== CELE_F54B8.4 Small, acid-soluble spore protein gamma-type in Caenorhabditis elegans [H9G342] ==

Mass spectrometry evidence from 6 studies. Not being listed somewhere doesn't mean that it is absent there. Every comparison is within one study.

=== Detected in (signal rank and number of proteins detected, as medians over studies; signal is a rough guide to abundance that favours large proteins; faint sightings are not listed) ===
• whole body — rank 2600 of 4900 (2 studies, 2600 to 2700)

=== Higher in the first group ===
• adult day 10 vs adult day 5 [single whole adult Caenorhabditis elegans worms]: 1.8-fold (n=10)
• UV-B (60 mJ/cm2, 6 h) vs mock treatment [whole L1 larvae of Caenorhabditis elegans (wild type N2)]: 9.7-fold (n=5)
• UV-B (60 mJ/cm2, 6 h) vs mock treatment [whole L1 larvae of Caenorhabditis elegans lin-52(n771) mutants]: 9.8-fold (n=5)
• added Sip1 vs no added chaperone [soluble fraction of lysate from non-synchronized hsp-17 deletion Caenorhabditis elegans heated at 37 °C]: 2.4-fold (n=4)
• day 5 vs day 1 of adulthood, wild type [whole adult C. elegans worms]: 6.9-fold (n=4)
• day 15 vs day 1 of adulthood, wild type [whole adult C. elegans worms]: 4.2-fold (n=4)

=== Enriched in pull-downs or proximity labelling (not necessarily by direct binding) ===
• DAF-16::TurboID pull-down vs control line pull-down, wild-type background [streptavidin pull-downs of biotinylated proteins from whole Caenorhabditis elegans animals]: quantified only in DAF-16 wild type (n=3)